**ACE2 (Angiotensin-converting enzyme 2), Bos taurus**

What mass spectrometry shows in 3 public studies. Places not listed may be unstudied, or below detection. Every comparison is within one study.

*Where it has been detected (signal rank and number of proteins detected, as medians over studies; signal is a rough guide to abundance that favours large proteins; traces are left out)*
kidney: #730 of 5200 (1 study)
testis: #920 of 4400 (1 study)

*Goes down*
heat inactivation after EV depletion vs heat inactivation before EV depletion [small extracellular vesicles isolated by ultracentrifugation from foetal bovine serum]: 1.7× (n=3)